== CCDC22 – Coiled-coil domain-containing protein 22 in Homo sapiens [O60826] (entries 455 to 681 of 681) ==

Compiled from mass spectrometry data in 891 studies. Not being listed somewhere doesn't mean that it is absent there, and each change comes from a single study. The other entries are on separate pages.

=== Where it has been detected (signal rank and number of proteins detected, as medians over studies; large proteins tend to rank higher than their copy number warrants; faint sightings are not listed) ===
- HBEC3-KT cells  rank 2600 of 4600 (1 study)
- C3A cells  rank 2200 of 3400 (1 study)
- limbal epithelial stem cells  rank 2500 of 4100 (1 study)
- metastatic pancreatic ductal adenocarcinoma tumor  rank 3200 of 7000 (1 study)
- pheochromocytoma cells  rank 2300 of 3600 (1 study)
- hepatocytes  rank 2500 of 4300 (6 studies, 2000 to 3200)
- HepAD38 cells  rank 2600 of 4400 (1 study)
- low-density neutrophils  rank 2200 of 3200 (1 study)
- liver metastasis  rank 3200 of 7000 (1 study)
- HMC3 cells  rank 3500 of 8100 (2 studies, 2500 to 4400)
- BLM cells  rank 3400 of 7700 (1 study)
- sensorimotor cortex  rank 2200 of 3200 (1 study)
- neural stem cells  rank 3500 of 8400 (2 studies, 2500 to 4600)
- K029A cells  rank 3100 of 6600 (1 study)
- Burkitt lymphoma tumor  rank 2700 of 4900 (1 study)
- trophoblast stem cells  rank 2800 of 5200 (2 studies, 1900 to 3700)
- K562 cells  rank 3200 of 6900 (17 studies, middle half 2600 to 3800)
- KCNR cells  rank 3600 of 8700 (1 study)
- bone marrow mesenchymal progenitor cells  rank 2300 of 3500 (1 study)
- PNT1A cells  rank 2800 of 5300 (1 study)
- HAP1 cells  rank 3300 of 7100 (9 studies, middle half 2700 to 3800)
- Expi293F cells  rank 2300 of 3400 (1 study)
- ovarian carcinoma  rank 2600 of 4400 (1 study)
- stratum corneum  rank 2300 of 3500 (1 study)
- KMS-34 cells  rank 2700 of 4700 (1 study)
- bladder cancer cell lines  rank 2700 of 4900 (1 study)
- MIA PaCa-2 cells  rank 3300 of 6800 (5 studies, 2800 to 4500)
- pancreatic stellate cells  rank 2600 of 4200 (1 study)
- SK-MEL-2 cells  rank 3200 of 6600 (1 study)
- brain organoids (Homo sapiens with Oropouche virus)  rank 2900 of 5200 (1 study)
- MOLT-4 cells  rank 3000 of 5600 (2 studies, 2600 to 3300)
- KYSE-270 cells  rank 3600 of 8300 (1 study)
- HCT116 cells  rank 3300 of 6700 (18 studies, middle half 3000 to 3600)
- OE33 cells  rank 3000 of 5500 (1 study)
- RPE1 cells  rank 2900 of 5100 (2 studies, 2600 to 3100)
- teratoma  rank 2300 of 3400 (1 study)
- N/TERT keratinocytes  rank 2800 of 4700 (1 study)
- craniopharyngioma  rank 2900 of 5300 (1 study)
- skeletal muscle  rank 2800 of 4600 (2 studies, 2500 to 3000)
- EGI-1 cells  rank 3100 of 5800 (1 study)
- MEG-01 cells  rank 3500 of 7300 (2 studies, 3200 to 3800)
- COR-L24 cells  rank 3700 of 8500 (1 study)
- urinary bladder  rank 2800 of 4600 (1 study)
- prostate cancer organoids  rank 3500 of 7100 (1 study)
- IMR-90 cells  rank 3600 of 7500 (1 study)
- OECM-1 cells  rank 3400 of 6700 (1 study)
- 22Rv1 cells  rank 3200 of 6000 (4 studies, 2500 to 3500)
- cardiac organoids  rank 3000 of 5200 (2 studies, 2600 to 3400)
- interventricular septum  rank 3100 of 5400 (1 study)
- H441 cells  rank 3600 of 7700 (2 studies, 2900 to 4400)
- Huh7 cells (Homo sapiens with SARS coronavirus)  rank 3300 of 6500 (1 study)
- RKO cells  rank 3300 of 6500 (6 studies, 1300 to 4700)
- MelJuSo cells  rank 3400 of 6700 (1 study)
- right atrial appendage  rank 2600 of 3900 (1 study)
- BT40 cells  rank 2800 of 4600 (1 study)
- WM239A cells  rank 3500 of 7200 (1 study)
- iPSC-derived cardiac cells  rank 3500 of 6800 (1 study)
- Caco-2 cells (Homo sapiens with Severe acute respiratory syndrome coronavirus 2)  rank 3000 of 5100 (4 studies, 1700 to 4200)
- VCaP cells  rank 3500 of 7100 (1 study)
- HMy2.C1R cells  rank 3700 of 7700 (1 study)
- Huh7 cells (Homo sapiens with MERS coronavirus)  rank 3500 of 6900 (1 study)
- oral squamous cell carcinoma  rank 2900 of 4600 (1 study)
- MFM223 and MDA-MB-231 cells  rank 3600 of 6900 (1 study)
- A1847 cells  rank 2800 of 4400 (1 study)
- LPS141 cells  rank 3500 of 6600 (1 study)
- iPSC-derived cortical neurons  rank 3200 of 5500 (2 studies, 2400 to 4000)
- neural progenitor cells  rank 3700 of 7300 (3 studies, 3600 to 3800)
- Calu-3 cells (Homo sapiens with Severe acute respiratory syndrome coronavirus 2)  rank 3700 of 7400 (3 studies, 1900 to 4300)
- fibroblasts (Homo sapiens with Human betaherpesvirus 5)  rank 3600 of 6900 (1 study)
- embryonic stem cells  rank 4200 of 9300 (2 studies, 3700 to 4700)
- HEL cells  rank 3300 of 5500 (1 study)
- KM12L4a cells  rank 3300 of 5600 (1 study)
- NCI-H1568 cells  rank 3700 of 7200 (1 study)
- T-REx-293 cells  rank 3700 of 7100 (2 studies, 2800 to 4700)
- BE(2)-C cells  rank 3300 of 5400 (2 studies, 2300 to 4200)
- SW620 cells  rank 3700 of 6800 (3 studies, 3200 to 4600)
- high-grade glioma  rank 3000 of 4600 (1 study)
- telencephalic organoids  rank 3400 of 5900 (1 study)
- SU.86.86 cells  rank 4000 of 7900 (1 study)
- intestinal organoid monolayers (Homo sapiens with microbial community)  rank 3600 of 6300 (1 study)
- DKFZ-BT66 cells  rank 3400 of 5700 (1 study)
- LUHMES cells  rank 3100 of 4700 (2 studies, 2500 to 3700)
- AGS cells  rank 3300 of 5300 (3 studies, 3200 to 3300)
- hippocampal graft (Homo sapiens with Mus musculus)  rank 3900 of 7600 (1 study)
- lung microvascular endothelial cells  rank 3100 of 4600 (1 study)
- NT2-D1 cells  rank 3200 of 5000 (1 study)
- AMO-1 cells  rank 3300 of 5300 (1 study)
- EBC-1 cells  rank 3800 of 7100 (1 study)
- astrocytes  rank 3400 of 5600 (1 study)
- HLE-B3 cells  rank 3100 of 4600 (1 study)
- iPSC-derived midbrain progenitor cells  rank 3800 of 6700 (1 study)
- astrocytes (Homo sapiens with Severe acute respiratory syndrome coronavirus 2)  rank 3400 of 5600 (1 study)
- bile duct  rank 3100 of 4600 (1 study)
- LP-1 cells  rank 4200 of 8100 (1 study)
- RCC4 cells  rank 3700 of 6300 (1 study)
- Calu-3 cells  rank 4000 of 7400 (2 studies, 3600 to 4400)
- CD4+ CAR-T cells  rank 3300 of 5100 (1 study)
- KM12C cells  rank 3900 of 6800 (1 study)
- HPNE cells  rank 3300 of 4900 (1 study)
- sperm  rank 3900 of 6800 (2 studies, 2400 to 5400)
- HaCaT cells (Homo sapiens with Human alphaherpesvirus 1)  rank 3900 of 6600 (1 study)
- astrocytes (Homo sapiens with Human immunodeficiency virus 1 with Severe acute respiratory syndrome coronavirus 2)  rank 3600 of 5600 (1 study)
- induced pluripotent stem cells  rank 4300 of 8000 (6 studies, 3900 to 5600)
- intestinal epithelial cell monolayers  rank 3600 of 5500 (1 study)
- Capan-2 cells  rank 3400 of 4900 (1 study)
- double-positive cells  rank 3700 of 5800 (1 study)
- gastric cancer cell lines  rank 4200 of 7500 (1 study)
- iPSC-derived cardiomyocytes  rank 4000 of 6500 (3 studies, 2800 to 5800)
- KM12SM cells  rank 4000 of 6700 (1 study)
- neurons  rank 3700 of 5800 (1 study)
- Merkel cell carcinoma xenograft tumor (Homo sapiens with Mus musculus)  rank 5100 of 11000 (1 study)
- DKFZ-BT40 cells  rank 3800 of 5600 (1 study)
- OVCAR-8 cells  rank 4100 of 6600 (1 study)
- A375R cells  rank 3800 of 5600 (1 study)
- SK-N-BE(2) cells (Homo sapiens with Human alphaherpesvirus 3)  rank 3800 of 5600 (1 study)
- hESC-derived organoids  rank 4300 of 7200 (1 study)
- blastocyst  rank 4000 of 5800 (1 study)
- PEO1 cells  rank 4200 of 6300 (1 study)
- trophectoderm-like cells  rank 5000 of 8600 (1 study)
- colon cancer cells  rank 4200 of 6100 (1 study)
- OV231 cells  rank 4600 of 7200 (1 study)
- KM12 cells  rank 4700 of 6700 (1 study)

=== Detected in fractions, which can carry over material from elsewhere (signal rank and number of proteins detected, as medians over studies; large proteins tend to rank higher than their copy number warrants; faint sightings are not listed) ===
- AGS cells, extracellular vesicles  rank 340 of 1400 (1 study)
- fibroblasts, organelles (Homo sapiens with Murine respirovirus)  rank 840 of 6700 (1 study)
- AGS cells, extracellular vesicles (Homo sapiens with Helicobacter pylori)  rank 430 of 1600 (1 study)
- fibroblasts, organelles  rank 880 of 6700 (1 study)
- iPSC-derived cardiac fibroblast matrix, decellularized extracellular matrix  rank 940 of 5700 (1 study)
- A549 cells, early endosomes (Homo sapiens with Influenza A virus)  rank 1100 of 7400 (1 study)
- A549 cells, late endosomes (Homo sapiens with Influenza A virus)  rank 1100 of 7200 (1 study)
- angular gyrus, sarkosyl-insoluble fraction  rank 1200 of 7500 (1 study)
- retinal pigment epithelium, mitochondria-enriched fraction  rank 950 of 4100 (1 study)
- HCT116 cells, membranes  rank 940 of 3800 (1 study)
- engineered vascular tissue, soluble extract  rank 1600 of 8100 (1 study)
- Huh7 cells, cytoplasm  rank 1400 of 5700 (1 study)
- foreskin fibroblasts, cytoplasm  rank 1500 of 5900 (1 study)
- engineered vascular tissue, ECM-enriched extract (guanidine)  rank 1700 of 7800 (1 study)

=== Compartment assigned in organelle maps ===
- cytosol  NCI-H2009 cells, NCI-H727 cells, iNeurons

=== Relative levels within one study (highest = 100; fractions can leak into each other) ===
- thyroid cancer cells 100, kidney cancer cell lines 78, pleura cancer cell lines 70, central nervous system cancer cell lines 68, down to upper aerodigestive tract cancer cell lines 40
- foreskin fibroblasts 100, embryoid bodies 58, induced pluripotent stem cells 33
- foreskin fibroblasts 100, embryoid bodies 64, embryonic stem cells 45
- foreskin fibroblasts 100, embryoid bodies 78, embryonic stem cells 41
- OCI-AML5 cells 100, MM1 cells 99, SKM-1 cells 96, HL-60 cells 90, down to HEL92.1.7 cells 38
- HUVEC 100, iPSC-derived endothelial cells 72, induced pluripotent stem cells 14
- U2OS cells 100, HEK293T cells 88, RPE1 cells 84, HCT116 cells 52
- SNU-387 cells 100, PH5CH hepatocytes 70, HLE cells 61, HuH-6 cells 58, down to Hep3B cells 28
- AsPC-1 cells 100, PANC-1 cells 32, Panc 10.05 cells 23, SW1990 cells 18, down to MIA PaCa-2 cells 18
- SNU-387 cells 100, PH5CM-LTb1 cells 72, PH5CH cells 70, PH5CH-LTm cells 69, down to Hep3B cells 28
- SK-OV-3 cells 100, JHOC-5 cells 78, NIH:OVCAR-3 cells 69, OVSAHO cells 64, down to A2780 cells 40
- fractions of neural stem cells: cytosol 100, whole 81, nucleus 29
- fractions of HEK293T cells: whole 100, microsomes 84, SEC61b-positive ER membrane vesicles 48
- fractions of MDA-MB-231 cells: small extracellular vesicles 100, motile vesicles 64, large extracellular vesicles 62, blebbisomes 48

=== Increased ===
- cortical organoids (IDMA medium) vs undifferentiated iPSCs — 10-week cortical organoids differentiated from human induced pluripotent stem cells vs human induced pluripotent stem cells (UCLiOO017-A-1 line) — 3.5x (n=3)
- cortical organoids (BrainPhys medium) vs undifferentiated iPSCs — 10-week cortical organoids differentiated from human induced pluripotent stem cells vs human induced pluripotent stem cells (UCLiOO017-A-1 line) — 3x (n=3)
- embryoid bodies vs iPSCs — embryoid bodies differentiated from human hi12 iPSCs vs human hi12 induced pluripotent stem cells — 1.7x (n=3)
- embryoid body differentiation vs undifferentiated stem cells — embryoid bodies differentiated from human H9 embryonic stem cells vs human H9 embryonic stem cells — 1.4x (n=3)
- embryoid body differentiation vs undifferentiated stem cells — embryoid bodies differentiated from human HS980 embryonic stem cells vs human HS980 embryonic stem cells — 1.9x (n=3)
- late basophilic stage vs proerythroblast/early basophilic stage — FACS-sorted erythroid cells from in vitro differentiation of human CD34+ hematopoietic stem and progenitor cells — 2.4x (n=4)
- polychromatophilic stage vs late basophilic stage — FACS-sorted erythroid cells from in vitro differentiation of human CD34+ hematopoietic stem and progenitor cells — 3x (n=4)
- orthochromatic stage vs polychromatophilic stage — FACS-sorted erythroid cells from in vitro differentiation of human CD34+ hematopoietic stem and progenitor cells — 1.7x (n=4)
- ionizing radiation-induced senescence vs proliferating cells — human hTERT RPE-1 retinal pigment epithelial cells — 1.5x (n=4)
- induced hepatocytes vs iPSCs, both control — induced hepatocytes differentiated from human iPSCs in culture vs human induced pluripotent stem cells — 2.2x (n=5)
- Ngn2-induced neurons (18 days) vs hiPSCs — human hiPSC-derived Ngn2-induced neurons vs human hiPSCs — 9.8x (n=2)
- day 2 vs day 0 of neuronal differentiation — H9 human embryonic stem cells differentiating into induced neurons by NGN2 induction — 2x (n=2)
- day 4 vs day 0 of neuronal differentiation — H9 human embryonic stem cells differentiating into induced neurons by NGN2 induction — 2.6x (n=2)
- day 6 vs day 0 of neuronal differentiation — H9 human embryonic stem cells differentiating into induced neurons by NGN2 induction — 2.8x (n=2)
- day 8 vs day 0 of neuronal differentiation — H9 human embryonic stem cells differentiating into induced neurons by NGN2 induction — 3.3x (n=2); this study has 2 more such comparisons
- day 7 of neuronal induction vs undifferentiated iPSCs — human iPSC-derived cells carrying doxycycline-inducible NGN2, cultured feeder-free — 4.8x (n=3)
- day 14 of neuronal induction vs undifferentiated iPSCs — human iPSC-derived cells carrying doxycycline-inducible NGN2, cultured feeder-free — 5.2x (n=3)
- aneurysm tissue without thrombus vs control aorta — infrarenal abdominal aorta tissue from human adults — 2.2x (n=5)
- iPSC-derived endothelial cells (day 21) vs undifferentiated iPSCs — human iPSC-derived endothelial cells vs human induced pluripotent stem cells — 5.4x (n=3)
- day 17 of differentiation vs day 0 — human induced pluripotent stem cells differentiated into keratinocytes in culture — 4.3x (n=5)
- day 3 of neuronal differentiation vs undifferentiated iPSCs — human KOLF2.1J iPSCs differentiated into neurons in culture — 2.5x (n=5)
- day 7 of neuronal differentiation vs undifferentiated iPSCs — human KOLF2.1J iPSCs differentiated into neurons in culture — 2.4x (n=5)
- day 10 of neuronal differentiation vs undifferentiated iPSCs — human KOLF2.1J iPSCs differentiated into neurons in culture — 3.4x (n=5)
- day 14 of neuronal differentiation vs undifferentiated iPSCs — human KOLF2.1J iPSCs differentiated into neurons in culture — 3.4x (n=5); this study has 2 more such comparisons
- day 4 of differentiation vs day 0 iPSCs — human Ff-I01 iPSCs differentiated into hepatocyte-like cells in 2D culture — 1.5x (n=2)
- day 9 of differentiation vs day 0 iPSCs — human Ff-I01 iPSCs differentiated into hepatocyte-like cells in 2D culture — 1.7x (n=3)
- day 11 of differentiation vs day 0 iPSCs — human Ff-I01 iPSCs differentiated into hepatocyte-like cells in 2D culture — 1.8x (n=3)
- day 13 of differentiation vs day 0 iPSCs — human Ff-I01 iPSCs differentiated into hepatocyte-like cells in 2D culture — 1.9x (n=3); this study has 2 more such comparisons
- ATP6V1E1 knockdown vs non-targeting control — lysosomes isolated by Lyso-IP from human K562 CRISPRi cells (total lysosomal extract) — 1.4x (n=3)
- palbociclib (7 days) vs DMSO, in serum-containing medium — human MDA-MB-231 breast cancer cells — 1.4x (n=2)
- palbociclib (7 days) vs DMSO, serum-free medium for the last 24 h — human MDA-MB-231 breast cancer cells — 1.3x (n=3)
- M2c (M-CSF, then IL-10) vs M1 (GM-CSF, then LPS and IFN-γ) — primary human monocyte-derived macrophages differentiated in vitro from blood CD14+ monocytes — 2.2x (n=4)
- SHP099 vs DMSO — conditioned medium of human pancreatic stellate cells — 2.5x (n=3)
- day 8 vs day 0 of neuronal induction, 2D culture — human ReNcell neural stem cells differentiated into neurons — 1.6x (n=2)
- day 18 vs day 0 of neuronal induction, 2D culture — human ReNcell neural stem cells differentiated into neurons — 1.8x (n=2)
- day 18 vs day 0 of neuronal induction, 3D culture — human ReNcell neural stem cells differentiated into neurons — 1.5x (n=2)
- differentiated vs undifferentiated, wild type — human SH-SY5Y neuroblastoma cells — 1.5x (n=3)
- 2% DMSO vs N2B27 medium without DMSO — human naive pluripotent stem cells differentiated in 2D culture toward trophectoderm — 1.5x

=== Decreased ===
- 22Rv1 prostate cancer cells vs benign RWPE-1 cells, both in MEM — human 22Rv1 prostate cancer cells vs human RWPE-1 benign prostate epithelial cells — 1.6x (n=3)
- EBV infection (2 days) vs uninfected — primary B cells isolated from human peripheral blood and cultured — 1.3x (n=3)
- EBV infection (4 days) vs uninfected — primary B cells isolated from human peripheral blood and cultured — 1.5x (n=3)
- EBV infection (7 days) vs uninfected — primary B cells isolated from human peripheral blood and cultured — 1.4x (n=3)
- EBV infection (14 days) vs uninfected — primary B cells isolated from human peripheral blood and cultured — 1.4x (n=3)
- EBV infection (28 days) vs uninfected — primary B cells isolated from human peripheral blood and cultured — 1.4x (n=3)
- colorectal adenocarcinoma vs matched benign colonic mucosa — colorectal adenocarcinoma tissue of colorectal cancer patients vs colonic mucosa of colorectal cancer patients — 1.6x (n=15)
- cerebral amyloid angiopathy vs non-demented controls (Braak 0-3) — frontal cortex tissue homogenates from human donors — 1.7x (n=5)
- LYSET knockout vs wild type — lysosomes purified from human HEK293T cells — 2.5x (n=3)
- iPSC 201B7 vs parental dermal fibroblasts — human induced pluripotent stem cells 201B7 vs human dermal fibroblasts HDF1388 in culture — 7.7x (n=3)
- Crohn's disease vs healthy control — intestinal biopsies (ileum or colon) from newly diagnosed, treatment-naive patients and healthy controls — 2.1x (n=67)
- DNMT3L knockout vs wild type — chromatin-enriched fraction of human H9 naive pluripotent stem cells — 1.7x (n=3)
- 500 nM brequinar (7 days) vs DMSO — human PaTu-8902 pancreatic cancer cells — 1.5x (n=3)
- 5 uM brequinar (7 days) vs DMSO — human PaTu-8902 pancreatic cancer cells — 1.5x (n=3)
- STAU1 knockdown vs control — human RD embryonal rhabdomyosarcoma cells — 1.7x (n=3)
- H2O2 (60 min) vs untreated — chromatin fraction of human U2OS cells — 1.6x (n=4)

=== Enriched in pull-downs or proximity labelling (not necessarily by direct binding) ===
- wild-type SNX17 C-terminal peptide pull-down vs L470G mutant peptide pull-down — anti-streptavidin peptide pull-downs from human HEK293T cell lysate — 19x (n=3)
- TRMT112-BirA* pull-down vs BirA* alone — BioID streptavidin pull-downs from human HEK293T cells — 5.7x (n=5)
- TRMT112-BirA* pull-down vs eGFP-BirA* — BioID streptavidin pull-downs from human HEK293T cells — 4.4x (n=5)
- lysosomal APEX2 (LAMP1) vs cytosolic APEX2 (NES) — streptavidin pull-downs of APEX2-biotinylated proteins from human HEK293T cells — 2.8x (n=3)
- late endosome/lysosome APEX2 (LAMTOR1) vs cytosolic APEX2 (NES) — streptavidin pull-downs of APEX2-biotinylated proteins from human HEK293T cells — 2.1x (n=3)
- miniTurbo-LRRK2 pull-down vs miniTurbo tag alone — miniTurbo streptavidin pull-downs from human HEK293T cells — 6.7x (n=8)
- FICD-FLAG pull-down vs untagged FICD control — anti-FLAG pull-downs from human HEK293T cells co-expressing FICD and PLD3 — 3.3x (n=3)

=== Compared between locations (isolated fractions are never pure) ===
- cancer-associated fibroblasts vs cancer cell lines — Homo sapiens — 1.8x higher (n=3)
- nucleus vs cytosol, resting cells — Homo sapiens CD4+ T cells — 3.5x lower (n=3)
- membrane/organelle fraction vs cytosol, resting cells — Homo sapiens CD4+ T cells — 2.6x lower (n=3)
- fibroblasts vs iPSCs — Homo sapiens — 3x higher (n=3)
- foreskin fibroblasts vs H9 embryonic stem cells — Homo sapiens — 2.1x higher (n=3)
- foreskin fibroblasts vs HS980 embryonic stem cells — Homo sapiens — 2.5x higher (n=3)
- hepatic stellate cells vs hepatocytes — Homo sapiens — 2.4x higher (n=3)
- HT-29 cells vs iPSCs — Homo sapiens — 1.7x higher (n=3)
- HUVECs vs iPSCs — Homo sapiens — 7.3x higher (n=3)
- KURAMOCHI vs OVSAHO cells — Homo sapiens — 1.5x lower (n=6)
- KURAMOCHI vs NIHOVCAR3 cells — Homo sapiens — 1.7x lower (n=6)
- MoVes vs small EVs — extracellular vesicles from human MDA-MB-231 breast cancer cells — 1.5x lower (n=3)
- nucleus vs whole cell input — human neural stem cells — 2.7x lower (n=4)
- nucleus vs cytosol — human neural stem cells — 3.4x lower (n=4)
- RKO cells vs iPSCs — Homo sapiens — 1.3x higher (n=3)